== Lipid composition of mildly diseased tricuspid aortic valve tissue from women with fibro-calcific aortic valve disease ==

Valves were removed from patients having the aortic valve replaced for severe aortic stenosis and cut on site into mildly diseased, fibrotic and calcific pieces. This page covers the mildly diseased pieces of normal three-leaflet (tricuspid) valves from female patients. Lipids were extracted from powdered tissue and quantified against class-matched internal standards per milligram of wet tissue by reversed-phase LC-MS in positive ion mode.

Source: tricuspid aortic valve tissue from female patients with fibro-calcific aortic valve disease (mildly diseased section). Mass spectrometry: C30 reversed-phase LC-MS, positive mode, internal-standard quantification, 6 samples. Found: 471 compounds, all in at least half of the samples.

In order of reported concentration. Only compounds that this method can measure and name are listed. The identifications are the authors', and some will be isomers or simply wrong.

CE 18:2; CE 20:4; CE 18:1; CE 22:6; CE 20:5; SM 34:1;O2; TG 52:2; PC 16:0_18:1; CE 20:3; TG 52:3; PC 16:0_18:2; CE 16:0; PE P-18:0_20:4; CE 18:3; SM 42:2;O2; PC 16:0_20:4; TG 50:2; PS 18:0_18:1; TG 54:3; SM 36:1;O2; Cholesterol; TG 50:1; PC 18:0_18:2; PC 18:0_20:4; CE 16:1; PC 16:0_16:0; PE P-16:0_20:4; TG 54:4; PI 18:0_20:4; SM 40:1;O2.
TG 52:4; PC 18:0_18:1; CE 22:5; SM 42:1;O2; PE 18:0_20:4; TG 50:3; PE P-16:0_22:5; SM 42:3;O2; TG 48:1; PC 16:0_22:6; TG 48:2; PC 16:0_20:3; DG 18:0_20:4; SM 36:2;O2; SM 38:1;O2; TG 54:5; SM 40:2;O2; PC 18:1_18:1; PC 16:0_16:1; PC 18:1_20:4; LPC 16:0; PE P-16:0_22:4; PE 18:0_18:1; PC 18:1_18:2; SM 34:0;O2; PE P-16:0_22:6; CE 22:4; PE P-18:0_22:6; PC P-16:0_20:4; PE P-16:0_18:1.
PC 18:0_20:3; SM 41:1;O2; TG 56:6; TG 51:2; CE 24:5: found in 5 of 6; SM 32:1;O2; TG 54:6; SM 34:2;O2; LPC 18:0; PC 16:0_18:0; PS 18:0_22:6; TG 56:7; CE 24:4; SM 41:2;O2; TG 52:5; TG 56:5; TG 46:1; PE P-18:0_18:1; PS 18:0_22:4; PE P-18:0_22:4; PS 18:0_20:4; SM 35:1;O2; PE 16:0_18:1; SM 33:1;O2; TG 48:3; DG 36:2; PS 18:0_22:5; TG 48:0; TG 50:4; PE P-18:0_22:5.
PC O-16:0_18:1; PS 18:0_20:3; CE 18:0; DG 34:1; TG 46:2; DG 36:3; PC O-16:0_20:4; PE 18:0_18:2; PC 14:0_16:0; PC 18:0_22:6; PE 18:1_20:4; PE P-18:0_20:5; DG 34:2; TG 53:3; SM 39:1;O2; TG 49:1; PC P-16:0_16:0; PE 18:0_22:4; SM 38:2;O2; PE 18:1_18:1; DG 36:4; TG 51:3; PC 18:0_20:5; CE 17:1; SM 36:0;O2; PC 16:0_22:4; PC 16:0_20:5; PE 16:0_20:4; TG 46:0; PC 18:0_22:5.
PI 18:1_20:4; Cer 18:1;O2/24:1; DG 38:5; Hex1Cer 18:1;O2/16:0; TG 56:8; Hex2Cer 18:1;O2/16:0; TG 49:2; Cer 18:1;O2/24:0; PC O-16:0_16:0; PC 15:0_18:1; PI 16:0_20:4; PC 16:0_19:1; TG 44:1; PC P-16:0_18:1; TG 58:8; TG 54:7; SM 43:2;O2; TG 58:7; LPC 18:1; PS 18:1_20:1; PC 15:0_16:0; PI 18:0_18:1; PC O-18:0_20:4; PC 17:0_20:4; PC P-18:0_20:4; PI 16:0_18:1; PE P-18:0_18:2; Hex1Cer 42:1;O2; PS 18:0_18:2; TG 58:6.
PC 18:0_22:4; PE 18:0_20:3; PE 16:0_18:2; TG 52:6; SM 37:1;O2; Hex1Cer 18:1;O2/22:0; DG 36:1; TG 44:0; TG 44:2; TG 46:3; LPC 18:2; PC P-16:0_18:2; PC 16:0_18:3; PE 18:1_18:2; TG 48:4; PC 17:0_18:2; TG 58:9; PI 18:1_18:1; PS 18:1_22:1; DG 38:6; TG 50:5; Hex2Cer 18:1;O2/24:1; TG 53:4; TG 47:1; PC 18:2_20:4; SM 43:1;O2; PE P-16:0_18:2; Cer 18:1;O2/22:0; PC 17:0_18:1; GM3 42:1;O2.
Cer 34:1;O2; PC 16:0_17:0; PE 16:0_22:4; PC 18:1_22:6; PS 16:0_18:1; PC 17:1_18:1; PE 18:1_22:6; Cer 18:2;O2/24:1; Hex2Cer 18:1;O2/24:0; PE O-18:0_22:6; GM3 42:2;O2; PC 15:0_18:0; PE 16:0_22:5; PI 18:0_20:3; PE P-20:0_20:4; PE P-16:0_20:3; SM 34:1;O3; LPE 18:0; SM 40:0;O2; PC 20:2_20:4; TG 47:0; PE P-16:0_20:5; TG 42:1; PE 18:0_22:5; Cer 18:1;O2/18:0; TG 42:0; CL 72:8; PC O-16:0_18:2; DG 16:0_16:0; LPE P-18:0.
SM 38:0;O2; TG 49:3; SM 44:2;O2; PE P-16:0_22:3; PC O-18:0_16:0; PG 18:1_18:1; Cer 18:1;O2/23:0; CL 72:7; DG 18:0_22:4; TG 47:2; PI 16:0_18:2; TG 51:4; TG 53:5; Hex1Cer 41:1;O2; PC P-16:0_22:4; PG 16:0_18:1; PC 16:1_16:1; Cer 18:1;O/24:1; PI 18:0_22:5; DG 34:3; Cer 18:1;O/24:0; LPE P-16:0; PC 15:0_18:2; Hex2Cer 18:1;O2/22:0; DG 16:0_18:0; PI 18:0_22:4; PC 18:0_20:2; TG 55:5; TG 45:0; SM 44:3;O2.
Cer 18:2;O2/24:0; PC 16:1_18:2; PC 18:1_20:1; TG 56:9; SM 42:1;O3; LPE 20:4; PE 16:0_20:3; LPC O-16:0; SM 39:2;O2; DG 40:6: found in 5 of 6; PE 16:0_16:0; PE P-16:0_16:0; GM3 40:1;O2; LPC 20:4; SM 43:3;O2; DG 18:0_22:5; TG 54:8; Cer 18:1;O/22:0; PE P-18:0_16:0; PI 17:0_20:4; TG 42:2; GM3 18:1;O2/16:0; PE 18:1_20:1; SM 37:2;O2; CL 72:6; TG 40:0; TG 45:1; PE P-20:0_22:5; SM 35:2;O2; PI 18:0_22:6.
SM 32:0;O2; TG 52:7; SM 42:2;O3; LPC 17:0; PS 16:0_18:0; PC 16:1_20:4; TG 44:3; Hex1Cer 36:1;O2; PC 16:0_17:1; SM 44:1;O2; TG 50:6; LPE 16:0; LPE 18:1: found in 5 of 6; Hex1Cer 38:1;O2; PE 18:1_20:0; SM 32:2;O2; PE 16:0_18:0; TG 60:8; Cer 18:1;O/18:0; LPC P-16:0; TG 55:6; SM 35:0;O2; Cer 18:2;O2/22:0; TG 55:4; SM 36:3;O2; TG 46:4; TG 40:1; LPC P-18:0; GM3 41:1;O2; PE 18:2_20:4.
PE P-18:0_20:3; PG 18:1_22:6; PC 20:4_20:4; PI 16:0_16:0; PE P-20:0_22:6; TG 43:0; GM3 18:1;O2/18:0; Cer 16:1;O2/24:1; PG 18:1_20:4; DG 32:1; Cer 18:2;O2/16:0; Cer 18:1;O/20:0; PG 18:1_22:5; TG 38:0; Hex2Cer 18:1;O2/24:2; CL 74:10; TG 45:2; TG 60:7; Cer 18:1;O2/20:0; DG 17:0_20:4; LPC O-18:0; PI 16:0_16:1; Cer 16:1;O2/24:0; SM 31:1;O2; TG 36:0; TG 55:7; Cer 17:1;O2/24:1; PE 18:1_22:1; Cer 16:1;O2/22:0; SM 40:1;O3.
LPC 20:3; TG 47:3; Cer 18:0;O/24:0; TG 53:6; LPC 16:1; PE 18:0_20:1; DG 18:1_20:1; Cer 19:1;O2/24:0; TG 51:5; TG 43:1; TG 57:6; Cer 18:2;O2/18:0; Cer 18:0;O/24:1; LPC 14:0; PE O-20:0_20:4; CL 70:7; TG 34:0; PG 18:1_22:4; PC 20:3_20:4; Cer 18:1;O/23:0; GM3 40:2;O2; PI 16:0_22:6; GM3 38:1;O2; Cer 18:2;O2/23:0; LPE 22:6; SM 34:0;O3; SM 44:4;O2; Cer 18:0;O2/24:0; Cer 19:1;O2/24:1; SM 33:0;O2.
Cer 39:1;O2; SM 34:2;O3; PG 18:2_22:6; DG 36:5; SM 33:2;O2; Cer 18:0;O/22:0; Cer 18:1;O2/26:1; TG 40:2; Hex2Cer 18:1;O2/18:0; SM 50:2;O3; PE 18:1_24:0; Cer 18:0;O2/22:0; Hex2Cer 18:2;O2/16:0; LPE 18:2; LPC 22:6; Cer 18:0;O2/16:0; DG 33:1; SM 52:2;O3; Cer 33:1;O2; Cer 35:1;O2; LPE 22:4: found in 5 of 6; SM 36:1;O3; TG 41:1; TG 41:0; LPI 18:0; SM 36:2;O3; Cer 18:2;O2/20:0; GM3 44:2;O2; Cer 18:1;O2/19:0; Cer 18:2;O2/24:2.
TG 57:7; Cer 18:1;O2/26:0; Cer 18:1;O2/25:1; Cer 19:1;O2/22:0; PE 18:1_24:1; LPC 20:1; TG 62:9: found in 5 of 6; SM 32:1;O3; GM3 39:1;O2; PE 18:0_20:2; SM 42:1;O4; TG 44:4: found in 5 of 6; SM 33:1;O3; Cer 18:0;O2/23:0; PE 18:2_20:0; PI 17:0_18:2; Cer 44:3;O2; PE 16:0_20:5; GM3 40:0;O2: found in 5 of 6; GM3 44:1;O2; Cer 18:0;O3/24:0; LPC 20:2; Cer 19:0;O/24:0; LPS 18:0; Cer 18:0;O2/18:0; TG 60:9; SM 42:3;O3; Hex1Cer 18:1;O2/25:0: found in 5 of 6; Hex2Cer 18:1;O2/20:0: found in 3 of 6; TG 50:7: found in 5 of 6.
TG 52:8; Hex2Cer 18:2;O2/22:0; LPC 20:0; Cer 17:0;O/24:0; Cer 18:0;O3/24:1; SM 52:3;O3; LPC 22:5; PG 20:4_20:4; Cer 18:0;O/16:0: found in 5 of 6; Cer 17:1;O2/20:0; GM3 38:2;O2; Hex3Cer 32:1;O2; LPC O-20:0; GM3 36:2;O2; SM 34:3;O2; Cer 18:0;O/20:0; Cer 18:1;O2/22:2; PI 20:4_20:4; LPS 18:1; Cer 18:0;O/23:0: found in 5 of 6; Cer 18:0;O2/20:0; GM3 34:0;O2; Cer 18:0;O3/22:0; SM 54:2;O3: found in 5 of 6; LPC 22:4; Cer 18:0;O3/24:0;O; Hex1Cer 19:1;O2/24:0: found in 3 of 6; GM3 34:2;O2; Cer 20:0;O/22:0: found in 4 of 6; LPC 17:1.
SM 30:0;O2; Hex1Cer 33:1;O2: found in 4 of 6; Cer 18:0;O3/23:0; Hex1Cer 32:1;O2: found in 5 of 6; Cer 18:1;O/26:1: found in 4 of 6; GM3 36:0;O2: found in 5 of 6; TG 59:7; SM 34:0;O4; LPC 24:1: found in 4 of 6; TG 57:9; Cer 17:0;O3/24:1; Cer 16:1;O2/24:2; SM 35:1;O3; LPI 18:1; SM 28:1;O2: found in 4 of 6; Cer 17:0;O3/24:0; LPI 20:4; Cer 18:0;O4/24:0: found in 5 of 6; Cer 18:2;O2/14:0: found in 4 of 6; LPS 20:4; SM 32:0;O3.

Cholesteryl esters dominate, led by CE 18:2, which together with CE 20:4 and CE 18:1 far exceeds any phospholipid. This pattern matches plasma LDL-type lipoproteins retained in the valve rather than the membranes of resident cells. SM 34:1;O2 and PC 16:0_18:1 are the most abundant polar lipids.